# PE 42:10

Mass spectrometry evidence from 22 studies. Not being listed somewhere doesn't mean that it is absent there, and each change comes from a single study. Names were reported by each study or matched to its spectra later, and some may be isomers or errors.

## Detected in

- liver (Mus musculus): 3 studies
- cerebral cortex (Mus musculus): 3 studies
- blood plasma (Homo sapiens): 2 studies
- kidney (Mus musculus): 2 studies
- retina (Mus musculus): 2 studies
- sciatic nerve (Mus musculus): 2 studies
- skeletal muscle (Mus musculus): 2 studies
- basal ganglia (Mus musculus): 2 studies
- cerebellum (Mus musculus): 2 studies
- hippocampus (Mus musculus): 2 studies
- hypothalamus (Mus musculus): 2 studies
- medulla (Mus musculus): 2 studies
- midbrain (Mus musculus): 2 studies
- olfactory bulb (Mus musculus): 2 studies
- pons (Mus musculus): 2 studies
- thalamus (Mus musculus): 2 studies
- brain (Mus musculus): 2 studies
- heart (Mus musculus): 2 studies
- BT-549 cells (Homo sapiens): 1 study
- umbilical cord blood plasma (Homo sapiens): 1 study
- cord blood plasma (Homo sapiens): 1 study
- hippocampus (Homo sapiens): 1 study
- frontal cortex (Homo sapiens): 1 study
- blood plasma (Mus musculus): 1 study
- dorsal root ganglion (Mus musculus): 1 study
- epididymal adipose tissue (Mus musculus): 1 study
- spinal cord (Mus musculus): 1 study
- supraspinatus muscle (Rattus norvegicus): 1 study
- blood serum (Rattus norvegicus): 1 study
- gastrocnemius muscle (Rattus norvegicus): 1 study
- heart (Rattus norvegicus): 1 study
- kidney (Rattus norvegicus): 1 study

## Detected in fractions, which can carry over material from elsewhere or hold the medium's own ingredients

- frontal cortex, extracellular vesicles (Homo sapiens): 1 study

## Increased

- retina of mice; db/db diabetic vs db/m control: 1.5× (n=10)
- sciatic nerve of mice; db/db diabetic vs db/m control: 1.8× (n=10)

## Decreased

- heart of 75-day-old mice; CHCHD10 S55L mutant vs wild type, both on control diet: 1.8× (n=8)
- left supraspinatus muscle of rats; 10 days after rotator cuff tear vs before tear: 1.6× (n=5)
- left supraspinatus muscle of rats; 60 days after rotator cuff tear vs before tear: 1.6× (n=5)
- left supraspinatus muscle of rats; 30 days after rotator cuff tear vs before tear: 2× (n=5)

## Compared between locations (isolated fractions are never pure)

- Homo sapiens; cord blood vs first trimester maternal plasma: 2× higher (n=44)